PA14_09630 Putative acyl-CoA dehydrogenase in Pseudomonas aeruginosa [A0A0H2ZG42]

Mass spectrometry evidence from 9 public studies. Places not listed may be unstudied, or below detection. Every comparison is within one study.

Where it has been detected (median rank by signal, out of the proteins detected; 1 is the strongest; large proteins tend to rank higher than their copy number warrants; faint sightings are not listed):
- pellicle biofilm  no. 58 of 1800 (1 study)
- cultured cells  no. 350 of 2500 (8 studies, middle half 280 to 530)

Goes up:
- 3 h vs 1 h of growth, in Pseudomonas aeruginosa PA14 liquid cultures: 1.5x (n=4)

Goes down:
- nutrient-replete growth vs 48 h nitrogen starvation, in Pseudomonas aeruginosa UCBPP-PA14 cells in MOPS minimal medium: 2.8x (n=4)